== Proteins co-purifying with FLAG-tagged Trnp1 lacking its N-terminal 16 residues in mouse P19 cell nuclear extracts ==

Trnp1 is a nuclear protein of neural stem cells whose N-terminal intrinsically disordered region contains a highly conserved stretch of 16 amino acids. A FLAG-tagged Trnp1 variant missing residues 1–16 was expressed in P19 mouse embryonal carcinoma cells, and nuclear extracts were pulled down with anti-FLAG beads. Pull-downs from cells expressing the same deletion variant without the tag served as the background control.

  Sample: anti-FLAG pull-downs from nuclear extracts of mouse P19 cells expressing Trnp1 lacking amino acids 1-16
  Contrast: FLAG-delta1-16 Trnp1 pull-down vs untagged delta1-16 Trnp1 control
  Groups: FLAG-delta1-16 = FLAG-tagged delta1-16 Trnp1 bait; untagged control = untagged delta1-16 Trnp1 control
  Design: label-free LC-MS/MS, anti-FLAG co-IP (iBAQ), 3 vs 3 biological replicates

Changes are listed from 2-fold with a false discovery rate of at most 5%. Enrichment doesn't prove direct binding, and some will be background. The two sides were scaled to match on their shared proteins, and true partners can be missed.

Of 323 proteins compared, 5 were enriched.

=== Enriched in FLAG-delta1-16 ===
  Trnp1  42-fold, 3/3 agree

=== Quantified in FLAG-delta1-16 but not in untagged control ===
  Mlf2  3/3 replicates
  Ppm1g  3/3 replicates
  Csde1  3/3 replicates
  Akap8l  3/3 replicates

Apart from the truncated Trnp1 bait, four proteins pass the enrichment test: Mlf2, the phosphatase Ppm1g, Csde1 and Akap8l. This short list is consistent with the conserved N-terminal segment being needed for most of the protein's interactions. However, the full-length comparison was a separate run on a different instrument, with fewer proteins tested here.